**LCB5 – Sphingoid long chain base kinase 5 in Saccharomyces cerevisiae**

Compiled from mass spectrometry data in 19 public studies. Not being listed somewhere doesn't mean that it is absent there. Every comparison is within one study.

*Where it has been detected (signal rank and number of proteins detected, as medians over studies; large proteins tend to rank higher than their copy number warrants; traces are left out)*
  cultured cells: no. 2400 of 3700 (9 studies, middle half 1900 to 2800)

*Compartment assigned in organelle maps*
  golgi apparatus: yeast cells
  Golgi apparatus: yeast cells

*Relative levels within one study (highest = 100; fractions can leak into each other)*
  fractions of cultured cells: ER membranes, Rtn1 immunoisolation 100, carbonate-washed membranes 66, crude membranes 44, whole 25

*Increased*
  wild-type Saccharomyces cerevisiae cells grown in SCD medium | tunicamycin (4 h) vs untreated | 2.7-fold (n=4)
  wild-type Saccharomyces cerevisiae cells grown in SCD medium | tunicamycin (4 h) vs untreated, in rpn4 deletion cells | 2.7-fold (n=4)
  diploid SK1 budding yeast cells | 10 h vs 0 h in sporulation medium | 1.7-fold (n=3)
  whole-cell homogenate of Saccharomyces cerevisiae (strain SSY122) cells grown in SCD medium | 2 ug/ml tunicamycin (3 h) vs untreated | 2.5-fold (n=3)
  mitochondria isolated from Saccharomyces cerevisiae YPH499 cells | Sam37 S194E,S199E,T201E phosphomimetic mutant vs wild type, both at 37 °C | 1.6-fold (n=4)

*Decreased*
  clarified lysate of Saccharomyces cerevisiae BY4742 cells from log-phase culture | desiccated and rehydrated soluble fraction vs total lysate | 1.9-fold (n=3)

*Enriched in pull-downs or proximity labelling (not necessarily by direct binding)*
  anti-HA pull-downs from Saccharomyces cerevisiae cell lysates | HA-PUB1 WT pull-down vs background control pull-down | 9.2-fold (n=5)
  cobalt-affinity pull-downs from UV-irradiated Saccharomyces cerevisiae W303 cells | His-Hsc82 pull-down vs untagged strain pull-down | quantified only in His-Hsc82 WT (n=3)

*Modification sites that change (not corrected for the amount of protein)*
  S160 phosphorylation (Q06147): Saccharomyces cerevisiae wild-type cells grown in synthetic dextrose complete medium | nitrogen starvation vs exponential growth, wild type | 1.6-fold lower (n=6)
  S171 phosphorylation (Q06147): Saccharomyces cerevisiae wild-type cells grown in synthetic dextrose complete medium | nitrogen starvation vs exponential growth, wild type | 5.2-fold higher (n=6)
  S174 phosphorylation (Q06147): Saccharomyces cerevisiae wild-type cells grown in synthetic dextrose complete medium | nitrogen starvation vs exponential growth, wild type | 1.7-fold higher (n=6)
  S199 phosphorylation (Q06147): Saccharomyces cerevisiae wild-type cells grown in synthetic dextrose complete medium | nitrogen starvation vs exponential growth, wild type | 2.1-fold lower (n=6)
  S39 phosphorylation (Q06147): Saccharomyces cerevisiae cells grown in SD medium | 8 days of starvation vs exponential growth, both untreated | quantified only in day 8 untreated (n=3)
  S54 phosphorylation (Q06147): Saccharomyces cerevisiae wild-type cells grown in synthetic dextrose complete medium | nitrogen starvation vs exponential growth, wild type | 2.2-fold higher (n=6)
  S54 phosphorylation (Q06147): Saccharomyces cerevisiae BY4741 cells | starvation vs exponential growth | 15-fold higher (n=2)
  S55 phosphorylation (Q06147): Saccharomyces cerevisiae BY4741 cells | starvation vs exponential growth | 1.8-fold lower (n=2)
  S63 phosphorylation (Q06147): Saccharomyces cerevisiae BY4741 cells | starvation vs exponential growth | 1.7-fold higher (n=2)